NXT2 – NTF2-related export protein 2 in Homo sapiens [Q9NPJ8]

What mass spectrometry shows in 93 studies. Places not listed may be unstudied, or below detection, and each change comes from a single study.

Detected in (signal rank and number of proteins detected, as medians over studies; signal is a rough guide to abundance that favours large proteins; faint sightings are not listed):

* HL-60 cells	rank 1200 of 5500 (2 studies)
* JeKo-1 cells	rank 1700 of 5500 (1 study)
* PLB-985 cells	rank 2000 of 5900 (1 study)
* lymphoma cell lines	rank 2600 of 9100 (1 study)
* mobilized peripheral blood CD34+ cells	rank 2500 of 8300 (1 study)
* BLM cells	rank 2500 of 7700 (1 study)
* HT-1080 cells	rank 2400 of 6600 (4 studies, 1400 to 5600)
* SK-N-SH cells (Homo sapiens with West Nile virus)	rank 1600 of 3200 (1 study)
* SK-N-SH cells (Homo sapiens with Severe acute respiratory syndrome coronavirus 2)	rank 2000 of 4600 (1 study)
* SK-N-SH cells	rank 1700 of 3300 (1 study)
* SK-N-SH cells (Homo sapiens with Japanese encephalitis virus)	rank 1700 of 3200 (1 study)
* OPM-2 cells	rank 2800 of 8100 (1 study)
* giant cell tumor of bone cells	rank 2700 of 7000 (1 study)
* OCI-AML2 cells	rank 2100 of 4400 (1 study)
* leukemic stem/progenitor cells	rank 2900 of 7800 (1 study)
* SQ20B cells	rank 1900 of 3200 (1 study)
* SW620 cells	rank 3000 of 7900 (1 study)
* LPS141 cells	rank 2800 of 6600 (1 study)
* iPSC-derived cardioids	rank 2500 of 4600 (1 study)
* trophectoderm-like cells	rank 3500 of 8600 (1 study)
* pluripotent stem cells	rank 2800 of 5600 (1 study)
* PANC-1 cells	rank 3500 of 7800 (3 studies, 2900 to 5000)
* Kasumi-1 cells	rank 2700 of 4500 (1 study)
* THP-1 cells	rank 3200 of 6500 (2 studies, 2400 to 4100)
* BE(2)-C cells	rank 3400 of 7400 (1 study)
* RC-K8 cells	rank 3600 of 7800 (1 study)
* CaOV3 cells	rank 2900 of 5000 (1 study)
* differentiated neural progenitor cells	rank 3200 of 5900 (1 study)
* AML cells	rank 3400 of 6600 (1 study)
* NCI-H2030 cells	rank 3300 of 6200 (1 study)
* SK-MEL-2 cells	rank 3400 of 6600 (1 study)
* SH-SY5Y cells	rank 3700 of 7500 (6 studies, 2200 to 6400)
* thoracic aorta	rank 3600 of 6800 (1 study)
* OCI-AML3 cells	rank 3200 of 5200 (2 studies, 2400 to 3900)
* pelvis	rank 3200 of 5400 (1 study)
* ME-1 cells	rank 3300 of 5800 (1 study)
* PSN1 cells	rank 4200 of 8900 (1 study)
* CD4+ CAR-T cells	rank 3200 of 5100 (1 study)
* induced neurons	rank 4000 of 7600 (1 study)
* melanoma	rank 3200 of 4800 (1 study)
* A375 cells	rank 4300 of 8600 (2 studies, 3500 to 5100)
* MV4-11 cells	rank 3800 of 6600 (2 studies, 1300 to 6400)
* A549 cells	rank 4100 of 7700 (2 studies, 3500 to 4700)
* THP-1 macrophages	rank 3400 of 5200 (2 studies, 3200 to 3600)
* MM6 cells	rank 3700 of 5900 (1 study)
* RKO cells	rank 4100 of 7300 (1 study)
* SW480 cells	rank 4200 of 7900 (3 studies, 2900 to 5600)
* U2OS cells	rank 4300 of 8000 (1 study)
* MM1 cells	rank 3800 of 6400 (2 studies, 3600 to 4000)
* MDA-MB-231 cells	rank 3600 of 5700 (3 studies, 1300 to 3700)
* vertebra	rank 3800 of 5700 (1 study)
* peripheral blood leukemia cells	rank 3800 of 5500 (1 study)
* HCT116 cells	rank 4700 of 8300 (3 studies, 2500 to 5500)
* renal proximal tubular epithelial cells (Homo sapiens with BK polyomavirus)	rank 4400 of 7500 (1 study)
* head and neck squamous cell carcinoma tumor	rank 5000 of 9200 (1 study)
* renal proximal tubular epithelial cells	rank 4600 of 7500 (1 study)
* urothelial cells	rank 4600 of 7500 (1 study)
* SKM-1 cells	rank 4100 of 6000 (1 study)
* A549 cells (Homo sapiens with Influenza A virus)	rank 4900 of 8600 (1 study)
* urothelial cells (Homo sapiens with BK polyomavirus)	rank 4600 of 7500 (1 study)
* Ewing sarcoma cells	rank 4600 of 7300 (1 study)
* induced pluripotent stem cells	rank 5200 of 9600 (3 studies, 4500 to 6200)
* ovarian tumor	rank 4900 of 8100 (2 studies, 4600 to 5100)
* T-ALL cells	rank 4700 of 7500 (1 study)
* HFFF-TERT fibroblasts (Homo sapiens with Human betaherpesvirus 5)	rank 4900 of 7800 (1 study)
* iPSC-derived macrophages	rank 5300 of 9100 (1 study)
* K562 cells	rank 4800 of 7300 (5 studies, 3100 to 5100)
* SUM159PT cells	rank 5000 of 7200 (1 study)
* NALM-6 cells	rank 5600 of 8100 (1 study)
* iPSC-derived cardiomyocytes	rank 6600 of 11000 (1 study)
* embryoid bodies	rank 6200 of 9500 (1 study)
* lung	rank 6400 of 9800 (2 studies, 5900 to 6900)

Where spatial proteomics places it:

* nucleus	NCI-H1975 cells, NCI-H727 cells

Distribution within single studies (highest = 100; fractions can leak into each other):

* soft tissue cancer cell lines 100, bone cancer cell lines 81, esophagus cancer cell lines 80, prostate cancer cell lines 79, down to pleura cancer cell lines 32
* HCC70 cells 100, MCF7 cells 64, HCC1187 cells 60, HCC1954 cells 57, down to LCC2 cells 52
* HL-60 cells 100, PLB-985 cells 44, ME-1 cells 17, MM1 cells 15, down to SET-2 cells 2
* G-361 cells 100, A375 cells 54, SK-MEL-3 cells 47, RPMI-7951 cells 46, down to SK-MEL-1 cells 38
* Kasumi-10 cells 100, CCRF-HSB-2 cells 63, RPMI-8402 cells 53, P12-ICHIKAWA cells 53, down to 697 cells 29
* BLM cells 100
* fractions of neural stem cells: nucleus 100, whole 40, cytosol 30

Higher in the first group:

* chronic heat stress 39 °C for 1 day vs 37 °C, wild type, in human HEK293T cells: 1.6-fold (n=3)
* elesclomol with CuCl2 vs vehicle (DMSO), in human HT-1080 fibrosarcoma cells: 1.7-fold (n=3)
* iPSC 201B7 vs parental dermal fibroblasts, in human induced pluripotent stem cells 201B7 vs human dermal fibroblasts HDF1388 in culture: quantified only in iPSC (n=3)
* long-term estrogen-deprived (LTED) vs parental, both serum-starved and unstimulated, in human MCF7 breast cancer cells: 3.6-fold (n=3)
* tamoxifen-resistant (TAMR) vs parental, both serum-starved and unstimulated, in human MCF7 breast cancer cells: 2.3-fold (n=3)
* long-term estrogen-deprived (LTED) cells in their own estrogen-free medium vs parental cells in normal medium, in human MCF7 breast cancer cells: 2.2-fold (n=3)
* tamoxifen-resistant (TAMR) cells with 4-hydroxytamoxifen vs parental cells in normal medium, in human MCF7 breast cancer cells: 2.6-fold (n=3)
* long-term estrogen deprivation vs parental regular medium, in human MCF7 breast cancer cells: 1.6-fold (n=3)

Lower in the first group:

* gefitinib-resistant HCC827/GR vs parental HCC827, in human HCC827 lung adenocarcinoma cells: quantified only in HCC827 parental (n=3)
* venetoclax-azacitidine resistant subline vs parental, in human HL-60 acute myeloid leukemia cells: 2.6-fold (n=4)
* day 4 vs day 0 of neuronal differentiation, in H9 human embryonic stem cells differentiating into induced neurons by NGN2 induction: 1.5-fold (n=2)
* day 6 vs day 0 of neuronal differentiation, in H9 human embryonic stem cells differentiating into induced neurons by NGN2 induction: 1.9-fold (n=2)
* day 8 vs day 0 of neuronal differentiation, in H9 human embryonic stem cells differentiating into induced neurons by NGN2 induction: 2-fold (n=2)
* day 10 vs day 0 of neuronal differentiation, in H9 human embryonic stem cells differentiating into induced neurons by NGN2 induction: 2.5-fold (n=2)
* day 12 vs day 0 of neuronal differentiation, in H9 human embryonic stem cells differentiating into induced neurons by NGN2 induction: 3.2-fold (n=2)
* day 11 of differentiation vs day 0 iPSCs, in human Ff-I01 iPSCs differentiated into hepatocyte-like cells in 2D culture: 1.4-fold (n=3)
* day 13 of differentiation vs day 0 iPSCs, in human Ff-I01 iPSCs differentiated into hepatocyte-like cells in 2D culture: 1.6-fold (n=3)
* day 21 of differentiation vs day 0 iPSCs, in human Ff-I01 iPSCs differentiated into hepatocyte-like cells in 2D culture: 1.7-fold (n=3)
* heat shock (0 h recovery) vs mock shock, in NP-40-soluble proteins of human K562 cells: 1.6-fold (n=3)
* palbociclib 6 days vs 2 days, in human RPE1 cells arrested in G1 with palbociclib: 1.4-fold (n=3)
* palbociclib alone (enlarged) vs palbociclib plus Torin1 for 6 days, in human RPE1 cells arrested in G1 with palbociclib: 1.4-fold (n=3)
* FT671 vs DMSO, undifferentiated, in human SH-SY5Y neuroblastoma cells: 6.5-fold (n=3)
* PMA-differentiated M0 macrophages vs undifferentiated THP-1 monocytes, in PMA-differentiated human THP-1 macrophages vs human THP-1 cells: 1.8-fold (n=3)

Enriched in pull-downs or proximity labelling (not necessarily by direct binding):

* IL-23alpha co-IP vs empty vector, both UV-irradiated, in co-immunoprecipitates from transfected human cells: 3.4-fold (n=3)
* EGFP-MAST1 truncation mast27 pull-down vs EGFP alone, in GFP-Trap pull-downs from human HEK293 cells overexpressing EGFP-tagged constructs: quantified only in MAST1 trunc 27 (n=3)
* FLAG-Nup50 (aa 1-120) pull-down vs empty vector, in anti-FLAG pull-downs from human HEK293T cells: quantified only in FLAG-Nup50 1-120 (n=3)

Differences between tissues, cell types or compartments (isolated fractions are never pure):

* KURAMOCHI vs CAOV3 cells, in Homo sapiens: 9.7-fold lower (n=6)
* nucleus vs whole cell input, in human neural stem cells: 2.2-fold higher (n=4)
* nucleus vs cytosol, in human neural stem cells: 3.3-fold higher (n=4)